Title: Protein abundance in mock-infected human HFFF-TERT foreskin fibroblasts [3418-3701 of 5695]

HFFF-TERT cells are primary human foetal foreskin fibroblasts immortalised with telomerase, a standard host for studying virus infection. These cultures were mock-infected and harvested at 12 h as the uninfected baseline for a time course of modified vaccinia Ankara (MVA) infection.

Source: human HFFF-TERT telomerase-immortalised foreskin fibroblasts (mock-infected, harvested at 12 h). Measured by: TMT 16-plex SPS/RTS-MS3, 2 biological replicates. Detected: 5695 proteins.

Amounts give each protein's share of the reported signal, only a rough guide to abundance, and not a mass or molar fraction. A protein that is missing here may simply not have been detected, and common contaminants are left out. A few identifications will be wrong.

3418. TANGO6, Transport and Golgi organization protein 6 homolog; 46 ppm
3419. PLRG1, Pleiotropic regulator 1; 46 ppm
3420. C19orf53, Leydig cell tumor 10 kDa protein homolog; 46 ppm
3421. LEMD2, LEM domain-containing protein 2; 46 ppm
3422. RBMS3, RNA-binding motif, single-stranded-interacting protein 3; 46 ppm
3423. NDUFB9, NADH dehydrogenase [ubiquinone] 1 beta subcomplex subunit 9; 46 ppm
3424. MET, Hepatocyte growth factor receptor; 46 ppm
3425. BECN1, Beclin-1; 46 ppm
3426. METTL1, tRNA (guanine-N(7)-)-methyltransferase; 46 ppm
3427. STAU2, Double-stranded RNA-binding protein Staufen homolog 2; 46 ppm
3428. RICTOR, Rapamycin-insensitive companion of mTOR; 46 ppm
3429. FAM107B, Protein FAM107B; 46 ppm
3430. BAG5, BAG family molecular chaperone regulator 5; 46 ppm
3431. ARB2A, Cotranscriptional regulator ARB2A; 46 ppm
3432. TEX264, Testis-expressed protein 264; 46 ppm
3433. SIPA1L1, Signal-induced proliferation-associated 1-like protein 1; 45 ppm
3434. TRMT6, tRNA (adenine(58)-N(1))-methyltransferase non-catalytic subunit TRM6; 45 ppm
3435. TMA7, Translation machinery-associated protein 7; 45 ppm
3436. MTA1, Metastasis-associated protein MTA1; 45 ppm
3437. TRAPPC2L, Trafficking protein particle complex subunit 2-like protein; 45 ppm
3438. APAF1, Apoptotic protease-activating factor 1; 45 ppm
3439. CDR2, Cerebellar degeneration-related protein 2; 45 ppm
3440. MRPL48, Large ribosomal subunit protein mL48; 45 ppm
3441. RPIA, Ribose-5-phosphate isomerase; 45 ppm
3442. C14orf119, Uncharacterized protein C14orf119; 45 ppm
3443. NIPSNAP1, Protein NipSnap homolog 1; 45 ppm
3444. VEZF1, Vascular endothelial zinc finger 1; 45 ppm
3445. OBI1, ORC ubiquitin ligase 1; 45 ppm
3446. ATXN1, Ataxin-1; 45 ppm
3447. CIAO1, Probable cytosolic iron-sulfur protein assembly protein CIAO1; 45 ppm
3448. UQCRQ, Cytochrome b-c1 complex subunit 8; 45 ppm
3449. PREB, Guanine nucleotide-exchange factor SEC12; 45 ppm
3450. GALM, Galactose mutarotase; 45 ppm
3451. RMC1, Regulator of MON1-CCZ1 complex; 45 ppm
3452. EIF2B4, Translation initiation factor eIF2B subunit delta; 45 ppm
3453. REPS1, RalBP1-associated Eps domain-containing protein 1; 45 ppm
3454. NUDT1, Oxidized purine nucleoside triphosphate hydrolase; 45 ppm
3455. DCAF1, DDB1- and CUL4-associated factor 1; 45 ppm
3456. NCOR1, Nuclear receptor corepressor 1; 45 ppm
3457. RRP9, U3 small nucleolar RNA-interacting protein 2; 45 ppm
3458. UQCC2, Ubiquinol-cytochrome c reductase complex assembly factor 2; 45 ppm
3459. ARPIN, Arpin; 45 ppm
3460. CGGBP1, CGG triplet repeat-binding protein 1; 45 ppm
3461. YTHDC1, YTH domain-containing protein 1; 44 ppm
3462. CHM, Rab proteins geranylgeranyltransferase component A 1; 44 ppm
3463. HACD3, Very-long-chain (3R)-3-hydroxyacyl-CoA dehydratase 3; 44 ppm
3464. EIF4EBP1, Eukaryotic translation initiation factor 4E-binding protein 1; 44 ppm
3465. GNL2, Nucleolar GTP-binding protein 2; 44 ppm
3466. PLCXD3, PI-PLC X domain-containing protein 3; 44 ppm
3467. GTF2B, Transcription initiation factor IIB; 44 ppm
3468. PANX1, Pannexin-1; 44 ppm
3469. NSUN6, tRNA (cytosine(72)-C(5))-methyltransferase NSUN6; 44 ppm
3470. NDUFA7, NADH dehydrogenase [ubiquinone] 1 alpha subcomplex subunit 7; 44 ppm
3471. B3GLCT, Beta-1,3-glucosyltransferase; 44 ppm
3472. ARL6IP5, PRA1 family protein 3; 44 ppm
3473. NDUFB11, NADH dehydrogenase [ubiquinone] 1 beta subcomplex subunit 11, mitochondrial; 44 ppm
3474. FBXO30, F-box only protein 30; 44 ppm
3475. SMPD4, Sphingomyelin phosphodiesterase 4; 44 ppm
3476. POLR2M, DNA-directed RNA polymerase II subunit GRINL1A, isoforms 4/5; 44 ppm
3477. CHP1, Calcineurin B homologous protein 1; 44 ppm
3478. GALNT7, N-acetylgalactosaminyltransferase 7; 44 ppm
3479. APOOL, MICOS complex subunit MIC27; 44 ppm
3480. SLC25A22, Mitochondrial glutamate carrier 1; 44 ppm
3481. CARHSP1, Calcium-regulated heat-stable protein 1; 44 ppm
3482. SF3B5, Splicing factor 3B subunit 5; 44 ppm
3483. GALNT5, Polypeptide N-acetylgalactosaminyltransferase 5; 44 ppm
3484. SUMO1, Small ubiquitin-related modifier 1; 44 ppm
3485. EMC2, ER membrane protein complex subunit 2; 44 ppm
3486. PIGT, GPI-anchor transamidase component PIGT; 44 ppm
3487. SYNC, Syncoilin; 44 ppm
3488. PLD3, 5'-3' exonuclease PLD3; 44 ppm
3489. GSTM4, Glutathione S-transferase Mu 4; 44 ppm
3490. ELMOD2, ELMO domain-containing protein 2; 44 ppm
3491. NRF1, Nuclear respiratory factor 1; 44 ppm
3492. GEMIN4, Gem-associated protein 4; 44 ppm
3493. WDR45B, WD repeat domain phosphoinositide-interacting protein 3; 44 ppm
3494. ATG5, Autophagy protein 5; 43 ppm
3495. LTBP1, Latent-transforming growth factor beta-binding protein 1; 43 ppm
3496. PAWR, PRKC apoptosis WT1 regulator protein; 43 ppm
3497. TSPO, Translocator protein; 43 ppm
3498. PPP1CC, Serine/threonine-protein phosphatase PP1-gamma catalytic subunit; 43 ppm
3499. GTF3C3, General transcription factor 3C polypeptide 3; 43 ppm
3500. HIF1AN, Hypoxia-inducible factor 1-alpha inhibitor; 43 ppm
3501. AARS2, Alanine--tRNA ligase, mitochondrial; 43 ppm
3502. MARK2, Serine/threonine-protein kinase MARK2; 43 ppm
3503. WBP4, WW domain-binding protein 4; 43 ppm
3504. KIAA0319L, Dyslexia-associated protein KIAA0319-like protein; 43 ppm
3505. PHC2, Polyhomeotic-like protein 2; 43 ppm
3506. NCK2, Cytoplasmic protein NCK2; 43 ppm
3507. RTN3, Reticulon-3; 43 ppm
3508. OCIAD1, OCIA domain-containing protein 1; 43 ppm
3509. CD2BP2, CD2 antigen cytoplasmic tail-binding protein 2; 43 ppm
3510. RNF14, E3 ubiquitin-protein ligase RNF14; 43 ppm
3511. GOSR2, Golgi SNAP receptor complex member 2; 43 ppm
3512. METTL13, eEF1A lysine and N-terminal methyltransferase; 43 ppm
3513. MAGT1, Dolichyl-diphosphooligosaccharide--protein glycosyltransferase subunit MAGT1; 43 ppm
3514. MLH1, DNA mismatch repair protein Mlh1; 43 ppm
3515. ANAPC4, Anaphase-promoting complex subunit 4; 43 ppm
3516. DCP1A, mRNA-decapping enzyme 1A; 43 ppm
3517. LSM12, Protein LSM12; 43 ppm
3518. INTS9, Integrator complex subunit 9; 43 ppm
3519. RPAP1, RNA polymerase II-associated protein 1; 43 ppm
3520. SRPK1, SRSF protein kinase 1; 43 ppm
3521. ZDHHC13, Palmitoyltransferase ZDHHC13; 43 ppm
3522. PRPF38B, Pre-mRNA-splicing factor 38B; 43 ppm
3523. ATP6V0A1, V-type proton ATPase 116 kDa subunit a 1; 43 ppm
3524. WDR7, WD repeat-containing protein 7; 43 ppm
3525. SLC25A10, Mitochondrial dicarboxylate carrier; 43 ppm
3526. AFF3, AF4/FMR2 family member 3; 43 ppm
3527. MAB21L2, Protein mab-21-like 2; 43 ppm
3528. DNAH17, Dynein axonemal heavy chain 17; 43 ppm
3529. ACSS2, Acetyl-coenzyme A synthetase, cytoplasmic; 43 ppm
3530. RPS6KA4, Ribosomal protein S6 kinase alpha-4; 43 ppm
3531. MGST3, Glutathione S-transferase 3, mitochondrial; 43 ppm
3532. INTS13, Integrator complex subunit 13; 43 ppm
3533. EXOC6, Exocyst complex component 6; 43 ppm
3534. GIT1, ARF GTPase-activating protein GIT1; 43 ppm
3535. RECK, Reversion-inducing cysteine-rich protein with Kazal motifs; 43 ppm
3536. TJAP1, Tight junction-associated protein 1; 42 ppm
3537. EED, Polycomb protein EED; 42 ppm
3538. TOM1L2, TOM1-like protein 2; 42 ppm
3539. RANBP9, Ran-binding protein 9; 42 ppm
3540. ARHGEF18, Rho guanine nucleotide exchange factor 18; 42 ppm
3541. PIK3CA, Phosphatidylinositol 4,5-bisphosphate 3-kinase catalytic subunit alpha isoform; 42 ppm
3542. POLR1E, DNA-directed RNA polymerase I subunit RPA49; 42 ppm
3543. PTPRK, Receptor-type tyrosine-protein phosphatase kappa; 42 ppm
3544. CTSL, Procathepsin L; 42 ppm
3545. MKRN2, E3 ubiquitin-protein ligase makorin-2; 42 ppm
3546. FAR1, Fatty acyl-CoA reductase 1; 42 ppm
3547. TBK1, Serine/threonine-protein kinase TBK1; 42 ppm
3548. TBC1D9B, TBC1 domain family member 9B; 42 ppm
3549. PBLD, Phenazine biosynthesis-like domain-containing protein; 42 ppm
3550. RCOR1, REST corepressor 1; 42 ppm
3551. NCBP2, Nuclear cap-binding protein subunit 2; 42 ppm
3552. MFN2, Mitofusin-2; 42 ppm
3553. NDUFS4, NADH dehydrogenase [ubiquinone] iron-sulfur protein 4, mitochondrial; 42 ppm
3554. DPH1, 2-(3-amino-3-carboxypropyl)histidine synthase subunit 1; 42 ppm
3555. STX4, Syntaxin-4; 42 ppm
3556. NELFE, Negative elongation factor E; 42 ppm
3557. MTMR10, Myotubularin-related protein 10; 42 ppm
3558. NID2, Nidogen-2; 42 ppm
3559. PBX3, Pre-B-cell leukemia transcription factor 3; 42 ppm
3560. TNRC6B, Trinucleotide repeat-containing gene 6B protein; 42 ppm
3561. MED10, Mediator of RNA polymerase II transcription subunit 10; 42 ppm
3562. HDAC7, Histone deacetylase 7; 42 ppm
3563. SPAG7, Sperm-associated antigen 7; 42 ppm
3564. NUDCD2, NudC domain-containing protein 2; 42 ppm
3565. NUDT12, NAD-capped RNA hydrolase NUDT12; 42 ppm
3566. SMAD4, Mothers against decapentaplegic homolog 4; 42 ppm
3567. FBXO38, F-box only protein 38; 42 ppm
3568. GSTCD, Glutathione S-transferase C-terminal domain-containing protein; 42 ppm
3569. TAPBP, Tapasin; 42 ppm
3570. MIDEAS, Mitotic deacetylase-associated SANT domain protein; 42 ppm
3571. TEAD1, Transcriptional enhancer factor TEF-1; 42 ppm
3572. PEX19, Peroxisomal biogenesis factor 19; 42 ppm
3573. MRPS15, Small ribosomal subunit protein uS15m; 42 ppm
3574. LRCH3, DISP complex protein LRCH3; 42 ppm
3575. USP25, Ubiquitin carboxyl-terminal hydrolase 25; 42 ppm
3576. PPIL2, RING-type E3 ubiquitin-protein ligase PPIL2; 42 ppm
3577. WDFY1, WD repeat and FYVE domain-containing protein 1; 41 ppm
3578. KIRREL1, Kin of IRRE-like protein 1; 41 ppm
3579. GLT8D1, Glycosyltransferase 8 domain-containing protein 1; 41 ppm
3580. SPRYD7, SPRY domain-containing protein 7; 41 ppm
3581. DTX3L, E3 ubiquitin-protein ligase DTX3L; 41 ppm
3582. PSMF1, Proteasome inhibitor PI31 subunit; 41 ppm
3583. MRPS18B, Small ribosomal subunit protein mS40; 41 ppm
3584. SNTA1, Alpha-1-syntrophin; 41 ppm
3585. GTF3C5, General transcription factor 3C polypeptide 5; 41 ppm
3586. YTHDF2, YTH domain-containing family protein 2; 41 ppm
3587. FKBP11, Peptidyl-prolyl cis-trans isomerase FKBP11; 41 ppm
3588. DDX11, ATP-dependent DNA helicase DDX11; 41 ppm
3589. UBAP1, Ubiquitin-associated protein 1; 41 ppm
3590. KHDRBS3, KH domain-containing, RNA-binding, signal transduction-associated protein 3; 41 ppm
3591. POLR2D, DNA-directed RNA polymerase II subunit RPB4; 41 ppm
3592. RAB6A, Ras-related protein Rab-6A; 41 ppm
3593. NUMBL, Numb-like protein; 41 ppm
3594. MRI1, Methylthioribose-1-phosphate isomerase; 41 ppm
3595. ZNF622, Cytoplasmic 60S subunit biogenesis factor ZNF622; 41 ppm
3596. ZFP91, E3 ubiquitin-protein ligase ZFP91; 41 ppm
3597. ITGB5, Integrin beta-5; 41 ppm
3598. CLEC16A, Protein CLEC16A; 41 ppm
3599. MBD2, Methyl-CpG-binding domain protein 2; 41 ppm
3600. TBC1D17, TBC1 domain family member 17; 41 ppm
3601. COX17, Cytochrome c oxidase copper chaperone; 41 ppm
3602. PDCL, Phosducin-like protein; 41 ppm
3603. ABHD11, sn-1-specific diacylglycerol lipase ABHD11; 41 ppm
3604. RBMS1, RNA-binding motif, single-stranded-interacting protein 1; 41 ppm
3605. PEX1, Peroxisomal ATPase PEX1; 41 ppm
3606. SMTN, Smoothelin; 41 ppm
3607. THOC5, THO complex subunit 5; 40 ppm
3608. TAF2, Transcription initiation factor TFIID subunit 2; 40 ppm
3609. CYLD, Ubiquitin carboxyl-terminal hydrolase CYLD; 40 ppm
3610. POLR3A, DNA-directed RNA polymerase III subunit RPC1; 40 ppm
3611. PPP2R5E, Serine/threonine-protein phosphatase 2A 56 kDa regulatory subunit epsilon isoform; 40 ppm
3612. CDK12, Cyclin-dependent kinase 12; 40 ppm
3613. PUDP, Pseudouridine-5'-phosphatase; 40 ppm
3614. PRPF18, Pre-mRNA-splicing factor 18; 40 ppm
3615. WDR47, WD repeat-containing protein 47; 40 ppm
3616. P4HTM, Transmembrane prolyl 4-hydroxylase; 40 ppm
3617. SMG8, Nonsense-mediated mRNA decay factor SMG8; 40 ppm
3618. GPX1, Glutathione peroxidase 1; 40 ppm
3619. PCF11, Pre-mRNA cleavage complex 2 protein Pcf11; 40 ppm
3620. SH3PXD2A, SH3 and PX domain-containing protein 2A; 40 ppm
3621. LYST, Lysosomal-trafficking regulator; 40 ppm
3622. PDZRN3, E3 ubiquitin-protein ligase PDZRN3; 40 ppm
3623. NT5DC3, 5'-nucleotidase domain-containing protein 3; 40 ppm
3624. XPO6, Exportin-6; 40 ppm
3625. SETX, Probable helicase senataxin; 40 ppm
3626. PUS7L, Pseudouridylate synthase PUS7L; 40 ppm
3627. BAG1, BAG family molecular chaperone regulator 1; 40 ppm
3628. VKORC1L1, Vitamin K epoxide reductase complex subunit 1-like protein 1; 40 ppm
3629. PTEN, Phosphatidylinositol 3,4,5-trisphosphate 3-phosphatase and dual-specificity protein phosphatase PTEN; 40 ppm
3630. RBM6, RNA-binding protein 6; 40 ppm
3631. SRPK2, SRSF protein kinase 2; 40 ppm
3632. CDH11, Cadherin-11; 40 ppm
3633. QRSL1, Glutamyl-tRNA(Gln) amidotransferase subunit A, mitochondrial; 40 ppm
3634. GDAP2, Ganglioside-induced differentiation-associated protein 2; 40 ppm
3635. USP53, Ubiquitin carboxyl-terminal hydrolase 53; 40 ppm
3636. PI4K2B, Phosphatidylinositol 4-kinase type 2-beta; 40 ppm
3637. EPM2AIP1, EPM2A-interacting protein 1; 40 ppm
3638. DIABLO, Diablo IAP-binding mitochondrial protein; 40 ppm
3639. SEMA3C, Semaphorin-3C; 40 ppm
3640. TRAFD1, TRAF-type zinc finger domain-containing protein 1; 40 ppm
3641. SCAF11, Protein SCAF11; 40 ppm
3642. ALG1, Chitobiosyldiphosphodolichol beta-mannosyltransferase; 40 ppm
3643. TMCO1, Calcium load-activated calcium channel; 40 ppm
3644. FOXK1, Forkhead box protein K1; 40 ppm
3645. TIMP1, Metalloproteinase inhibitor 1; 40 ppm
3646. L3HYPDH, Trans-3-hydroxy-L-proline dehydratase; 40 ppm
3647. INTS4, Integrator complex subunit 4; 40 ppm
3648. FARP2, FERM, ARHGEF and pleckstrin domain-containing protein 2; 40 ppm
3649. TUBGCP3, Gamma-tubulin complex component 3; 40 ppm
3650. STRIP1, Striatin-interacting protein 1; 40 ppm
3651. DLG1, Disks large homolog 1; 40 ppm
3652. ANKRD17, Ankyrin repeat domain-containing protein 17; 40 ppm
3653. ARFIP2, Arfaptin-2; 40 ppm
3654. OSGEP, tRNA N6-adenosine threonylcarbamoyltransferase; 40 ppm
3655. DENND2B, DENN domain-containing protein 2B; 40 ppm
3656. ARSB, Arylsulfatase B; 40 ppm
3657. COMMD10, COMM domain-containing protein 10; 40 ppm
3658. IAH1, Isoamyl acetate-hydrolyzing esterase 1 homolog; 40 ppm
3659. ZFYVE1, Zinc finger FYVE domain-containing protein 1; 40 ppm
3660. PI4KB, Phosphatidylinositol 4-kinase beta; 40 ppm
3661. TBC1D4, TBC1 domain family member 4; 40 ppm
3662. POLD3, DNA polymerase delta subunit 3; 40 ppm
3663. DAXX, Death domain-associated protein 6; 40 ppm
3664. TIMM50, Mitochondrial import inner membrane translocase subunit TIM50; 40 ppm
3665. CCP110, Centriolar coiled-coil protein of 110 kDa; 39 ppm
3666. CPT2, Carnitine O-palmitoyltransferase 2, mitochondrial; 39 ppm
3667. ZNF800, Zinc finger protein 800; 39 ppm
3668. PSMB10, Proteasome subunit beta type-10; 39 ppm
3669. SNX21, Sorting nexin-21; 39 ppm
3670. ATP5F1E, ATP synthase F(1) complex subunit epsilon, mitochondrial; 39 ppm
3671. RASAL2, Ras GTPase-activating protein nGAP; 39 ppm
3672. DBR1, Lariat debranching enzyme; 39 ppm
3673. MXRA8, Matrix remodeling-associated protein 8; 39 ppm
3674. NECTIN2, Nectin-2; 39 ppm
3675. ANK2, Ankyrin-2; 39 ppm
3676. LONP2, Lon protease homolog 2, peroxisomal; 39 ppm
3677. BABAM1, BRISC and BRCA1-A complex member 1; 39 ppm
3678. DUSP12, Dual specificity protein phosphatase 12; 39 ppm
3679. SMC5, Structural maintenance of chromosomes protein 5; 39 ppm
3680. STT3B, Dolichyl-diphosphooligosaccharide--protein glycosyltransferase subunit STT3B; 39 ppm
3681. SNRNP40, U5 small nuclear ribonucleoprotein 40 kDa protein; 39 ppm
3682. TAP1, Antigen peptide transporter 1; 39 ppm
3683. TNFRSF1A, Tumor necrosis factor receptor superfamily member 1A; 39 ppm
3684. PPIG, Peptidyl-prolyl cis-trans isomerase G; 39 ppm
3685. ERLEC1, Endoplasmic reticulum lectin 1; 39 ppm
3686. NAA40, N-alpha-acetyltransferase 40; 39 ppm
3687. BAP1, Ubiquitin carboxyl-terminal hydrolase BAP1; 39 ppm
3688. NCAPD3, Condensin-2 complex subunit D3; 39 ppm
3689. SKA3, Spindle and kinetochore-associated protein 3; 39 ppm
3690. BIN3, Bridging integrator 3; 39 ppm
3691. CLMP, CXADR-like membrane protein; 39 ppm
3692. USP1, Ubiquitin carboxyl-terminal hydrolase 1; 39 ppm
3693. VAMP2, Vesicle-associated membrane protein 2; 39 ppm
3694. HMGN3, High mobility group nucleosome-binding domain-containing protein 3; 38 ppm
3695. SHC1, SHC-transforming protein 1; 38 ppm
3696. GPCPD1, Glycerophosphocholine phosphodiesterase GPCPD1; 38 ppm
3697. LZTFL1, Leucine zipper transcription factor-like protein 1; 38 ppm
3698. TTF2, Transcription termination factor 2; 38 ppm
3699. PGM2L1, Glucose 1,6-bisphosphate synthase; 38 ppm
3700. SIL1, Nucleotide exchange factor SIL1; 38 ppm
3701. DCUN1D5, DCN1-like protein 5; 38 ppm